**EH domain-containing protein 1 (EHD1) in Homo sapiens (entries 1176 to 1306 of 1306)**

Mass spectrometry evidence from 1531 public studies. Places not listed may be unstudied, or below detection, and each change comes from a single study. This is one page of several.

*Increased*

- human U251 glioblastoma cells under continuous temozolomide treatment; temozolomide for 6 days vs untreated: 1.6× (n=5)
- extracellular vesicles from human U266 multiple myeloma cells vs extracellular vesicles from human MM.1s multiple myeloma cells; U266 EVs vs MM.1s EVs: 5.5× (n=3)
- tissue-engineered human veins; reconditioning with whole blood vs decellularized: 1.6× (n=15)

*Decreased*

- human 22Rv1 prostate cancer cells vs human RWPE-1 benign prostate epithelial cells; 22Rv1 prostate cancer cells vs benign RWPE-1 cells, both in MEM: 3.9× (n=3)
- human A1847 ovarian cancer cells; dBET6-resistant vs parental: 1.5× (n=4)
- human A549 cells with doxycycline-induced expression of a V5-tagged protein; interferon alpha (500 U/mL, 16 h) vs untreated, in eGFP-expressing cells: 2.8× (n=3)
- albumin-depleted amniotic fluid from pregnant women; about 26 weeks vs about 20 weeks of gestation: 1.6× (n=7)
- albumin-depleted amniotic fluid from pregnant women; about 31-33 weeks vs about 20 weeks of gestation: 1.9× (n=7)
- extracellular vesicles isolated from human amniotic fluid; term vs second trimester gestation: 3.3× (n=6)
- human bone marrow-derived mesenchymal stromal cells expanded in culture; adipogenic differentiation (14 days) vs undifferentiated: 3× (n=5)
- brain tissue from human donors; c9+FTLD-TDP vs healthy control: 1.6× (n=10)
- formalin-fixed paraffin-embedded tissue from colorectal cancer patients; primary colorectal cancer tumour vs normal colon tissue: 1.6× (n=16)
- conditioned medium of human H1299 leader subpopulation cells vs conditioned medium of human H1299 follower subpopulation cells; leader vs follower subpopulation: 1.7× (n=4)
- hepatic progenitor cells (day 9 of differentiation) derived from human embryonic stem cells; HNF4A DNA-binding domain deletion vs wild type, at day 9: 1.8× (n=4)
- H9 human embryonic stem cells differentiating into induced neurons by NGN2 induction; day 1 vs day 0 of neuronal differentiation: 1.3× (n=2)
- H9 human embryonic stem cells differentiating into induced neurons by NGN2 induction; day 2 vs day 0 of neuronal differentiation: 1.4× (n=2)
- H9 human embryonic stem cells differentiating into induced neurons by NGN2 induction; day 4 vs day 0 of neuronal differentiation: 2× (n=2)
- H9 human embryonic stem cells differentiating into induced neurons by NGN2 induction; day 6 vs day 0 of neuronal differentiation: 1.7× (n=2)
- human induced pluripotent stem cells 201B7 vs human dermal fibroblasts HDF1388 in culture; iPSC 201B7 vs parental dermal fibroblasts: 8.3× (n=3)
- infrarenal abdominal aorta tissue from human adults; aneurysm tissue without thrombus vs control aorta: 1.7× (n=5)
- small extracellular vesicles from the supernatant of human iPSC-derived astrocytes; JC polyomavirus infection (day 14) vs mock infection: 1.8× (n=4)
- small extracellular vesicles from the supernatant of human iPSC-derived astrocytes; JC polyomavirus infection (day 21) vs mock infection: 2× (n=4)
- small extracellular vesicles from the supernatant of human iPSC-derived astrocytes; JC polyomavirus infection (day 28) vs mock infection: 1.7× (n=4)
- human Ff-I01 iPSCs differentiated into hepatocyte-like cells in 2D culture; day 7 of differentiation vs day 0 iPSCs: 1.4× (n=3)
- adjacent non-tumour kidney tissue from patients with chromophobe renal cell carcinoma; chromophobe renal cell carcinoma tumour vs adjacent healthy kidney tissue: 5.9× (n=10)
- kidney organoids differentiated from human induced pluripotent stem cells; day 34 vs day 22 of differentiation: 1.5× (n=3)
- immortalized human KM155C25 skeletal muscle satellite cells; differentiation day 3 (72 h) vs proliferating myoblasts (day -1): 1.4× (n=3)
- immortalized human KM155C25 skeletal muscle satellite cells; differentiation day 4 (96 h) vs proliferating myoblasts (day -1): 1.5× (n=3)
- liver tissue from patients with hepatocellular carcinoma; hepatocellular carcinoma tumor vs adjacent non-tumor tissue: 2.2× (n=124)
- human LNCaP prostate cancer cells vs human RWPE-1 benign prostate epithelial cells; LNCaP prostate cancer cells vs benign RWPE-1 cells, both in MEM: 6.5× (n=3)
- lung tissue of non-small cell lung cancer patients; lung tumor vs normal tumor-adjacent tissue: 3× (n=25)
- early-stage non-small cell lung cancer tumours; large cell neuroendocrine carcinoma vs adenocarcinoma: 1.3× (n=10)
- human macrophages cultured on type I collagen; M2a vs M1 polarization, both in 2D culture: 2.1× (n=2)
- mitochondria isolated from human MOLM-13 Cas9-expressing leukemia cells; COX4I1 sgRNA vs control sgRNA: 1.4× (n=3)
- human OCI-Ly18 diffuse large B cell lymphoma cells; DOT1L inhibitor plus EZH2 inhibitor vs DMSO: 1.7× (n=4)
- human erythrocytes isolated from peripheral blood vs human circulating reticulocytes isolated from peripheral blood; erythrocytes vs circulating reticulocytes: 2.5× (n=4)
- in vitro stimulated primary human T cells; chronic vs acute stimulation at day 6: 1.7× (n=3)
- in vitro stimulated primary human T cells; chronic vs acute stimulation at day 8: 1.5× (n=3)
- human T47D breast cancer cells; FGF3 for 72 h vs untreated, wild type: 1.6× (n=3)
- human T47D breast cancer cells; FGF7 for 72 h vs untreated, wild type: 1.6× (n=3)
- human T47D breast cancer cells; FGF10 for 72 h vs untreated, wild type: 1.6× (n=3)
- PMA-differentiated human THP-1 macrophages; MVA infection (12 h) vs mock-infected (12 h): 1.5× (n=2)
- PMA-differentiated human THP-1 macrophages; MVA infection with cytosine arabinoside (12 h) vs mock-infected (12 h): 1.5× (n=2)
- urine of adult people; CKD stage 3 vs healthy controls: 4.1× (n=6)

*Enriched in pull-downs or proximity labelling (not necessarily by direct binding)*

- streptavidin pull-downs from human 16HBE bronchial epithelial cells; CAR-BirA BioID vs control construct: 310× (n=4)
- anti-FLAG pull-downs from human 293 cells transfected with FLAG-AK2 vs anti-FLAG pull-downs from human 293 cells transfected with empty vector; FLAG-AK2 pull-down vs empty vector pull-down, both SDA crosslinked in cells: 2.5× (n=3)
- PhastID proximity-labeling streptavidin pull-downs from human A549 cells; wild-type KRAS PhastID pull-down vs no-bait control: 35× (n=3)
- PhastID proximity-labeling streptavidin pull-downs from human A549 cells; KRAS G12C PhastID pull-down vs no-bait control: 27× (n=3)
- PhastID proximity-labeling streptavidin pull-downs from human A549 cells; KRAS G12D PhastID pull-down vs no-bait control: 17× (n=3)
- PhastID proximity-labeling streptavidin pull-downs from human A549 cells; KRAS G12V PhastID pull-down vs no-bait control: 8.4× (n=3)
- streptavidin pull-downs of biotinylated proteins from CD9-knockout human A549 lung epithelial cells; CD9-TurboID vs cytosolic TurboID, 30 min biotin: 5× (n=3)
- streptavidin pull-downs of biotinylated proteins from CD9-knockout human A549 lung epithelial cells; CD9-TurboID vs cytosolic TurboID, 60 min biotin: 8.9× (n=3)
- streptavidin pull-downs of biotinylated proteins from CD9-knockout human A549 lung epithelial cells; CD9-TurboID vs cytosolic TurboID, 240 min biotin: 6.2× (n=3)
- extracellular vesicles from primary human adipose-derived stem/stromal cells cultured in serum-free medium vs conditioned medium of primary human adipose-derived stem/stromal cells cultured in serum-free medium; extracellular vesicles vs conditioned medium: quantified only in ASC vesicles (n=3)
- extracellular vesicles from primary human dermal fibroblasts cultured in serum-free medium vs conditioned medium of primary human dermal fibroblasts cultured in serum-free medium; extracellular vesicles vs conditioned medium: quantified only in DF vesicles (n=3)
- GFP-Trap pull-downs from human HEK-293 T-REx Flp-In cells; GFP-METTL9 pull-down vs GFP alone: quantified only in GFP-METTL9 (n=3)
- anti-Strep pull-downs from human HEK293 Flp-In T-REx cells inducibly expressing SH-tagged bait; SH-SZT2 pull-down (starved) vs SH-GFP pull-down: quantified only in SZT2 starved (n=6)
- streptavidin pull-downs of APEX2-biotinylated proteins from human HEK293 Flp-In cells; DOR-APEX2 pull-down vs cytoplasmic GFP-APEX2 pull-down, both with non-targeting siRNA: 3.4× (n=3)
- streptavidin pull-downs of miniTurbo proximity labelling in human Flp-In T-REx 293 cells; LYN-miniTurbo pull-down vs GFP-miniTurbo, both DMSO: 4.8× (n=3)
- streptavidin pull-downs of biotinylated proteins from human Flp-In T-REx 293 cells expressing TurboID fusions; TurboID-TMEM192 vs cytosolic TurboID-NES, both after starvation and replenishment: quantified only in TMEM192 replenished (n=3)
- lysosome immunoprecipitations from human 293T cells expressing tagged TMEM192; TMEM192-3xHA vs TMEM192-2xFLAG IP, in TECPR2 mutant cells: 3× (n=4)
- streptavidin pull-downs of APEX2-biotinylated proteins from human HEK293T cells; late endosome/lysosome APEX2 (LAMTOR1) vs cytosolic APEX2 (NES): 3.5× (n=3)
- anti-ISG15 immunoprecipitates from human MDA-MB-231 breast cancer cells; ISG15 pull-down in wild-type vs ISG15 knockout cells: quantified only in wild type (n=2)
- streptavidin pull-downs of newly synthesized extracellular matrix proteins from human NCI-H358 lung carcinoma cell tumoroids; Ac4GalNAz-labelled pull-down vs vehicle (DMSO) pull-down: quantified only in tumoroid Ac4GalNAz (n=4)
- streptavidin pull-downs from a human pancreatic cell line (KP4, Suit-2 or h6c7) expressing BirA* constructs; BirA*-KRasG12V pull-down vs BirA* alone, cells on plastic dishes: 2× (n=3)
- anti-GFP nanobody pull-downs from nuclear extracts of human U2OS cells; YFP-PML pull-down vs wild-type control pull-down, both untreated: 2.3× (n=4)
- anti-GFP nanobody pull-downs from nuclear extracts of human U2OS cells; YFP-PML pull-down vs wild-type control pull-down, both treated with 1 uM arsenic for 2 h: 4.1× (n=4)

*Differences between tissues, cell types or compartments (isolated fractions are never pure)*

- Homo sapiens; embryonal carcinoma cells vs foreskin fibroblasts: 4.4× lower (n=3)
- Homo sapiens; primary adipocytes vs stromal vascular fraction: 2.4× higher (n=7)
- Homo sapiens ascites; EV-rich SEC fraction vs bulk protein SEC fraction: 14× higher (n=12)
- archival FFPE triple-negative breast cancer tissue, laser-microdissected cellular neighborhoods; immune-enriched vs tumor-enriched cellular neighborhood: 1.5× higher (n=4)
- Homo sapiens cardiac progenitor cells extracellular vesicles; P1 subpopulation vs unfractionated bulk sEVs: 1.9× higher (n=4)
- Homo sapiens cardiac progenitor cells extracellular vesicles; P2 subpopulation vs unfractionated bulk sEVs: 1.6× higher (n=4)
- Homo sapiens CD4+ T cells; nucleus vs cytosol, resting cells: 4.4× lower (n=3)
- Homo sapiens CD4+ T cells; membrane/organelle fraction vs cytosol, resting cells: 3× lower (n=3)
- Homo sapiens; CD8+ T cells vs B cells: 1.6× higher (n=4)
- Homo sapiens; cultured fibroblasts vs cultured keratinocytes: 2.2× higher (n=5)
- conditioned medium of human DiFi colorectal cancer cells; exomeres vs extracellular vesicle pellet, 2D culture: 5.5× lower (n=3)
- conditioned medium of human DiFi colorectal cancer cells; supermeres vs extracellular vesicle pellet, 2D culture: 20× lower (n=3)
- conditioned medium of human DiFi colorectal cancer cells; supermeres vs extracellular vesicle pellet, 3D culture: quantified only in EV pellet 3D (n=3)
- conditioned medium of human DiFi colorectal cancer cells grown in a 3D hollow-fiber bioreactor; heavy EVs vs small EVs: 19× lower (n=4)
- conditioned medium of human DiFi colorectal cancer cells grown in a 3D hollow-fiber bioreactor; non-vesicular fraction vs small EVs: quantified only in Small EVs (n=4)
- Homo sapiens; embryonic stem cells vs foreskin fibroblasts: quantified only in Fibroblasts (n=3)
- laser-capture microdissected formalin-fixed lung tissue from humans; epithelium overlying fibroblastic foci vs IPF alveoli: 3.9× lower (n=11)
- laser-microdissected epithelial cells from human fallopian tube lesions and high-grade serous carcinoma; FOXJ1-positive vs FOXJ1-negative epithelium: 1.6× lower (n=25)
- Homo sapiens; fibroblastic focus vs adjacent alveoli: 3.1× lower (n=6)
- Homo sapiens; fibroblasts vs iPSCs: 3.4× higher (n=3)
- Homo sapiens; foreskin fibroblasts vs H9 embryonic stem cells: 2.6× higher (n=3)
- Homo sapiens; foreskin fibroblasts vs HS980 embryonic stem cells: 2.3× higher (n=3)
- Homo sapiens foreskin fibroblasts; nuclear vs cytoplasmic fraction, mock-infected: 4.8× lower (n=3)
- Homo sapiens; immortalized HCMEC/D3 cells vs primary HBMVEC: 1.9× lower (n=3)
- Homo sapiens HEK293F cells; nuclear fraction vs cytoplasmic fraction: 2.2× lower (n=4)
- Homo sapiens; hepatic stellate cells vs hepatocytes: 12× higher (n=3)
- Homo sapiens; HepG2 cells vs PH5CH hepatocytes: 4.4× lower (n=3)
- Homo sapiens; HLE cells vs PH5CH hepatocytes: 2× lower (n=3)
- Homo sapiens; HT-29 cells vs iPSCs: 1.7× higher (n=3)
- Homo sapiens; HUVECs vs iPSCs: 17× higher (n=3)
- Homo sapiens iPSC-derived cortical neurons; neurites vs somata, wild-type ZNF804A: 2.4× higher (n=5)
- extracellular vesicles from conditioned medium of human Jurkat cells; 30,000 g pellet vs 10,000 g pellet: 1.8× higher (n=3)
- extracellular vesicles from conditioned medium of human Jurkat cells; 100,000 g pellet vs 10,000 g pellet: 3.9× higher (n=3)
- Homo sapiens; KURAMOCHI vs OVSAHO cells: 1.5× higher (n=6)
- sorted cells of the IDH1-mutant astrocytoma-derived line LGG275 after growth factor withdrawal; CD44-negative GLAST-negative oligodendrocyte-like cells vs CD44-positive GLAST-positive astrocyte-like cells: 1.6× higher (n=3)
- Homo sapiens; liver sinusoidal endothelial cells vs hepatocytes: 10× higher (n=3)
- Homo sapiens; low-density vs normal-density neutrophils, both from G-CSF-treated donors: 2.5× lower (n=6)
- extracellular vesicles from human MDA-MB-231 breast cancer cells; MoVes vs small EVs: 3.3× lower (n=3)
- Homo sapiens; monocytes vs CD8+ T cells: 2× lower (n=4)
- serum-free conditioned medium of human MRC5 lung fibroblasts; extracellular vesicle fraction vs soluble factor fraction: 3× higher (n=5)
- human neural stem cells; nucleus vs whole cell input: 2.5× lower (n=4)
- human neural stem cells; nucleus vs cytosol: 2.9× lower (n=4)
- Homo sapiens; PC3 vs 22RV1 cells, both vehicle controls in full medium: 6.2× higher (n=2)
- Homo sapiens; RKO cells vs iPSCs: 1.9× higher (n=3)
- Homo sapiens cell surface; RS4;11 B-ALL cells vs EBV B lymphoblastoid cells: 21× lower (n=3)
- Homo sapiens; SCC-25 cells vs HSC-6 cells: 2.7× higher (n=3)
- human SW480 colorectal cancer cells; small extracellular vesicles vs cell lysate: 76× higher (n=3)
- human SW480 colorectal cancer cells; large extracellular vesicles vs cell lysate: 51× higher (n=3)
- human SW480 colorectal cancer cells; small membrane-bound remnants vs cell lysate: 11× higher (n=3)
- human SW620 colorectal cancer cells; small extracellular vesicles vs cell lysate: 82× higher (n=3)
- human SW620 colorectal cancer cells; large extracellular vesicles vs cell lysate: 58× higher (n=3)
- human SW620 colorectal cancer cells; small membrane-bound remnants vs cell lysate: 16× higher (n=3)
- Homo sapiens trophectoderm stem cells; extracellular vesicles vs whole cell lysate: 5.8× higher (n=6)
- Homo sapiens white matter; purified myelin vs white matter homogenate: 4.1× higher (n=2)
- laser-microdissected formalin-fixed post-mortem human brain tissue; white matter vs cortex in control brain: 1.9× higher (n=3)

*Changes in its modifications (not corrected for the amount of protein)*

- S326 phosphorylation (Q9H4M9): human BL-2 Burkitt lymphoma cells; 30 min anti-IgM stimulation vs unstimulated, both with DMSO solvent: 2.2× higher (n=2)
- S355 phosphorylation (Q9H4M9): washed blood platelets from healthy adult volunteers; CRP-XL (10 µg/ml, 5 min) vs resting: 1.4× lower (n=5)
- S355 phosphorylation (Q9H4M9): human skin-derived mast cells cultured from skin; SCF (30 min) vs untreated: 1.5× lower (n=3)
- S355 phosphorylation (Q9H4M9): human skin-derived mast cells cultured from foreskin tissue; SCF (30 min) vs untreated: 1.5× lower (n=3)
- S456 phosphorylation (Q9H4M9): human BL-2 Burkitt lymphoma cells; 30 min anti-IgM stimulation vs unstimulated, both with DMSO solvent: 1.3× lower (n=2)
- S456 phosphorylation (Q9H4M9): human PANC-1 pancreatic carcinoma cells; vvDD-IL2 vaccinia virus infection vs mock: 1.5× lower (n=4)
- S456 phosphorylation (Q9H4M9): human pluripotent stem cells differentiating into cerebral organoids; 4 days vs 0 min of differentiation: 1.6× lower (n=4)
- S456 phosphorylation (Q9H4M9): human pluripotent stem cells differentiating into cerebral organoids; 8 days vs 0 min of differentiation: 1.6× lower (n=4)
- Y453 phosphotyrosine (Q9H4M9): orthotopic xenograft tumours of human HPAF-II pancreatic cancer cells in NSG mice; ETC-159 (56 h) vs vehicle: 2.6× higher (n=5)